# Danio rerio ubap2l – Ubiquitin-associated protein 2-like [A0A8M2B5X1]

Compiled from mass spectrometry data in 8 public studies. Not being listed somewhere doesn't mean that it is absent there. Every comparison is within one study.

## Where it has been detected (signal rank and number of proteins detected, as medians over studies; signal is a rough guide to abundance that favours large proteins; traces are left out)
- PAC2 cells | rank 1400 of 6400 (1 study)
- larval trunk | rank 1600 of 5700 (1 study)
- atrium | rank 2000 of 5300 (1 study)
- endothelial cells | rank 1200 of 2000 (1 study)
- ventricle | rank 2000 of 5000 (1 study)
- embryo | rank 2300 of 5700 (2 studies, 1800 to 2800)
- larva | rank 2600 of 6000 (1 study)
- liver | rank 3100 of 5200 (1 study)